**Dnajb4, DnaJ heat shock protein family (Hsp40) member B4, Rattus norvegicus [Q5XIP0]**

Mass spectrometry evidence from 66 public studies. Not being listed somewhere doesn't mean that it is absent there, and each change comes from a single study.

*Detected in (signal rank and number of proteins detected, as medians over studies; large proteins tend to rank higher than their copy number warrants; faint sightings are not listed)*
- trigeminal ganglion [rank 750 of 4800 (1 study)]
- cardiomyocytes [rank 860 of 4000 (3 studies, 650 to 1900)]
- Sertoli cells [rank 1000 of 4400 (1 study)]
- heart [rank 1100 of 4200 (9 studies, middle half 880 to 1100)]
- spermatids [rank 1100 of 4200 (1 study)]
- right ventricle [rank 1300 of 5300 (1 study)]
- left ventricle [rank 1400 of 5400 (1 study)]
- right atrium [rank 1500 of 5700 (1 study)]
- left atrium [rank 1400 of 5600 (1 study)]
- neurointermediate lobe of pituitary [rank 1700 of 7400 (2 studies, 1600 to 1800)]
- heart left ventricle [rank 1300 of 3300 (4 studies, 890 to 1700)]
- spinal cord [rank 1800 of 6700 (2 studies, 590 to 3000)]
- cardiac fibroblasts [rank 1200 of 2800 (1 study)]
- spermatocytes [rank 1500 of 4300 (1 study)]
- lung [rank 2100 of 7600 (2 studies)]
- primary hepatocytes [rank 1100 of 2200 (1 study)]
- bone marrow mesenchymal stromal cells [rank 2000 of 7300 (1 study)]
- colon [rank 1000 of 1800 (1 study)]
- medial prefrontal cortex [rank 1600 of 4500 (1 study)]
- atrial cardiomyocytes [rank 1600 of 4400 (1 study)]
- prostate [rank 1500 of 3900 (1 study)]
- testis [rank 1600 of 4400 (2 studies, 1400 to 1800)]
- skeletal muscle [rank 1500 of 3400 (1 study)]
- cerebellar white matter [rank 1900 of 4900 (1 study)]
- cerebellum molecular layer [rank 2000 of 5100 (1 study)]
- cardiomyocyte-neuron co-culture [rank 1400 of 2500 (1 study)]
- medial amygdala [rank 1900 of 4500 (1 study)]
- brain [rank 2200 of 6100 (2 studies, 2100 to 2300)]
- frontal cortex [rank 2300 of 5800 (2 studies, 1500 to 3100)]
- hippocampus [rank 2000 of 4600 (8 studies, middle half 1900 to 2400)]
- submandibular gland [rank 2100 of 4700 (1 study)]
- nucleus accumbens [rank 2400 of 5900 (2 studies, 2200 to 2700)]
- astrocytes [rank 1900 of 3700 (1 study)]
- kidney [rank 2800 of 7600 (2 studies, 2400 to 3200)]
- cultured neuronal cells [rank 2700 of 6300 (1 study)]
- glomerulus [rank 2800 of 6200 (1 study)]
- neocortex [rank 2000 of 3300 (1 study)]
- cortical neurons [rank 2500 of 4700 (1 study)]
- cerebral cortex [rank 2500 of 3900 (1 study)]
- kidney tubules [rank 3200 of 5900 (1 study)]
- NR8383 cells [rank 3300 of 6000 (1 study)]
- thymus [rank 2700 of 3800 (1 study)]
- R28 cells [rank 2900 of 4200 (1 study)]
- liver [rank 3100 of 4600 (3 studies, 2100 to 4100)]
- INS-1 cells [rank 3200 of 4600 (1 study)]
- primitive heart tube [rank 4400 of 7100 (1 study)]
- INS-1E cells [rank 6800 of 10000 (1 study)]

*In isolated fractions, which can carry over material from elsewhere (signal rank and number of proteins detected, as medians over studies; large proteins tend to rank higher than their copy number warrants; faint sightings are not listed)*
- brain, synaptic vesicles [rank 560 of 3200 (1 study)]
- frontal cortex, synaptosomes [rank 1400 of 6700 (1 study)]
- L6 myoblasts, membranes [rank 1600 of 6200 (1 study)]

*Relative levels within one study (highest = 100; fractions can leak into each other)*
- skeletal muscle 100, testis 91, lung 71, kidney 27
- tumor cell spheroids 100, angiotumoroids 49, microvascular fragment spheroids 39

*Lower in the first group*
- angiotumoroid (tumor cells plus microvascular fragments) vs tumor cell spheroid [angiotumoroids of primary rat breast tumor cells co-cultured with adipose-derived microvascular fragments in low-attachment culture vs spheroids of primary rat breast tumor cells grown in low-attachment culture]: 2x (n=4)
- thapsigargin 200 nM (24 h) vs untreated [rat INS-1E insulinoma cells]: 1.3x (n=2)

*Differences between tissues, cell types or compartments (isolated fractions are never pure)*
- cardiac fibroblasts vs cardiomyocytes [Rattus norvegicus]: 2.3x higher (n=3)
- defect callus with scaffold vs contralateral bone, diabetic rats, 21 days [femoral bone tissue of rats]: 1.4x higher (n=4)
- lung vs kidney [Rattus norvegicus]: 2.4x higher (n=4)
- leg muscle vs kidney [Rattus norvegicus]: 4x higher (n=4)
- testis vs kidney [Rattus norvegicus]: 3.5x higher (n=4)